== Co-purifying proteins of the SAG101 M304R cavity variant versus wild-type SAG101 in immune-activated Arabidopsis thaliana leaves ==

SAG101 forms a heterodimer with EDS1 that cooperates with NRG1 helper NLRs to promote cell death in effector-triggered immunity. Met304 sits at the rim of the cavity in SAG101's C-terminal EP domain, at the position equivalent to PAD4 Arg314. SAG101-YFP, wild-type or M304R, was expressed from its native promoter in a pad4 sag101 double mutant and captured on GFP-trap beads. Leaves were harvested 6 hours after infiltration with Pseudomonas fluorescens Pf0-1 delivering AvrRps4.

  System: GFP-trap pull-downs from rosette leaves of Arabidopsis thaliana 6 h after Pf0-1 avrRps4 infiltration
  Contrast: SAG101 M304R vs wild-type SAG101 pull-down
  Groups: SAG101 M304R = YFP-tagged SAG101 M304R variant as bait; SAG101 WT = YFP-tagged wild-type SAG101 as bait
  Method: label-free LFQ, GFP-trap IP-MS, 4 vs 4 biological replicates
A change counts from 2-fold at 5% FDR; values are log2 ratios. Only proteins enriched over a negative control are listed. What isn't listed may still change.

Of 717 proteins tested, 3 were higher and 45 lower in “SAG101 M304R” than in “SAG101 WT”.

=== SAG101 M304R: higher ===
  AT3G07480.1 2Fe-2S ferredoxin-like superfamily protein | +2.2, 4/4 agree, q=0.002
  AT3G63160.1 FUNCTIONS IN: molecular_function unknown | +1.5, 4/4 agree, q=0.002
  IOS1 LRR receptor-like serine/threonine-protein kinase IOS1 | +1.1, 3/3 agree, q=0.01

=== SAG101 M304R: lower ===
  PSAK Photosystem I reaction center subunit psaK, chloroplastic [Q9SUI5] | -4.3, 4/4 agree, q=0.0003
  At1g66090 Disease resistance protein (TIR-NBS class) [AT1G66090] | -3.4, 3/3 agree, q=0.002
  AT5G41750 Disease resistance protein (TIR-NBS-LRR class) family | -3.2, 3/3 agree, q=0.02
  LHCB1.3 Chlorophyll a-b binding protein 1, chloroplastic [P04778] | -3.1, 4/4 agree, q=0.004
  At5g19370 Rhodanese-like/PpiC domain-containing protein 12, chloroplastic [Q93WI0] | -2.8, 4/4 agree, q=0.0003
  At2g21960 unknown protein [AT2G21960] | -2.7, 3/3 agree, q=0.002
  HCF244 Protein HIGH CHLOROPHYLL FLUORESCENCE PHENOTYPE 244, chloroplastic [O65502] | -2.6, 3/3 agree, q=0.006
  LHCB3 Chlorophyll a-b binding protein 3, chloroplastic [Q9S7M0] | -2.3, 4/4 agree, q=0.001
  At1g73110 P-loop containing nucleoside triphosphate hydrolases superfamily protein [AT1G73110] | -2.3, 4/4 agree, q=0.0005
  CLPD Chaperone protein ClpD, chloroplastic [P42762] | -2.2, 3/3 agree, q=0.003
  VEP1 3-oxo-Delta(4,5)-steroid 5-beta-reductase [Q9STX2] | -2.1, 2/2 agree, q=0.003
  psbD Photosystem II D2 protein [P56761] | -2.1, 4/4 agree, q=0.001
  PSAO Photosystem I subunit O [Q949Q5] | -2.1, 2/2 agree, q=0.008
  LHCB4.3 Chlorophyll a-b binding protein CP29.3, chloroplastic [Q9S7W1] | -1.9, 3/3 agree, q=0.004
  BGLU26 Beta-glucosidase 26, peroxisomal [O64883] | -1.9, 4/4 agree, q=0.002
  atpE ATP synthase epsilon chain, chloroplastic [P09468] | -1.7, 4/4 agree, q=0.002
  LHCA3 Photosystem I chlorophyll a/b-binding protein 3-1, chloroplastic [Q9SY97] | -1.7, 4/4 agree, q=0.002
  GSH2 Glutathione synthetase, chloroplastic [P46416] | -1.7, 2/2 agree, q=0.03
  ATPD ATP synthase subunit delta, chloroplastic [Q9SSS9] | -1.7, 4/4 agree, q=0.005
  HR4 RPW8-like protein 4 [Q9SCS6] | -1.7, 4/4 agree, q=0.02
  AT5G55610 unknown protein | -1.7, 3/3 agree, q=0.02
  OST48 Dolichyl-diphosphooligosaccharide--protein glycosyltransferase 48 kDa subunit [Q944K2] | -1.6, 3/3 agree, q=0.006
  RPP8 Disease resistance protein RPP8 [Q8W4J9] | -1.5, 3/3 agree, q=0.03
  FKBP17-2 Peptidyl-prolyl cis-trans isomerase FKBP17-2, chloroplastic [Q9LDY5] | -1.4, 3/3 agree, q=0.007
  SPP2 Probable sucrose-phosphatase 2 [Q9SJ66] | -1.4, 4/4 agree, q=0.02
  PSAH2/PSAH1 Photosystem I reaction center subunit VI-2, chloroplastic [Q9SUI6] | -1.4, 3/3 agree, q=0.02
  MPT3 Mitochondrial phosphate carrier protein 3, mitochondrial [Q9FMU6] | -1.3, 3/3 agree, q=0.02
  GSTF9 Glutathione S-transferase F9 [O80852] | -1.3, 3/3 agree, q=0.006
  MSD1 Superoxide dismutase [Mn] 1, mitochondrial [O81235] | -1.3, 3/3 agree, q=0.02
  VHA-B1/VHA-B3 V-type proton ATPase subunit B1 [P11574] | -1.3, 2/2 agree, q=0.02
  PAT Bifunctional aspartate aminotransferase and glutamate/aspartate-prephenate aminotransferase [Q9SIE1] | -1.3, 2/2 agree, q=0.04
  RACK1A Small ribosomal subunit protein RACK1z [O24456] | -1.3, 4/4 agree, q=0.04
  atpB ATP synthase subunit beta, chloroplastic [P19366] | -1.3, 4/4 agree, q=0.002
  AT4G17140.1 pleckstrin homology (PH) domain-containing protein | -1.2, 2/2 agree, q=0.03
  CPN60B1 Chaperonin 60 subunit beta 1, chloroplastic [P21240] | -1.2, 4/4 agree, q=0.01
  LHCA4 Chlorophyll a-b binding protein 4, chloroplastic [P27521] | -1.2, 4/4 agree, q=0.003
  RPT1A 26S proteasome regulatory subunit 7 homolog A [Q9SSB5] | -1.2, 4/4 agree, q=0.02
  RPT2A/RPT2B 26S proteasome regulatory subunit 4 homolog A [Q9SZD4] | -1.2, 4/4 agree, q=0.02
  At1g52360 Coatomer subunit beta'-2 [Q9C827] | -1.2, 2/2 agree, q=0.02
  RPT6B/RPT6A 26S proteasome regulatory subunit 8 homolog B [Q94BQ2] | -1.2, 4/4 agree, q=0.008
  HSP90-2/HSP90-3/HSP90-4 Heat shock protein 90-2 [P55737] | -1.1, 4/4 agree, q=0.01
  AT5G38660 acclimation of photosynthesis to environment | -1.1, 4/4 agree, q=0.03
  petC Cytochrome b6-f complex iron-sulfur subunit, chloroplastic [Q9ZR03] | -1.1, 4/4 agree, q=0.03
  LHCA2 Photosystem I chlorophyll a/b-binding protein 2, chloroplastic [Q9SYW8] | -1.0, 4/4 agree, q=0.04
  DPE1 4-alpha-glucanotransferase DPE1, chloroplastic/amyloplastic [Q9LV91] | -1.0, 3/3 agree, q=0.02

Immune-related proteins such as the TIR-domain proteins At1g66090 and At5g41750, RPP8 and RPW8-like HR4 co-purify less with the M304R variant. Much of the reduced set is photosynthetic, including PSAK, light-harvesting proteins, photosystem II D2 and chloroplast ATP synthase subunits, and is likely background rather than specific partners. The variant pull-downs measured fewer proteins overall than the wild-type ones.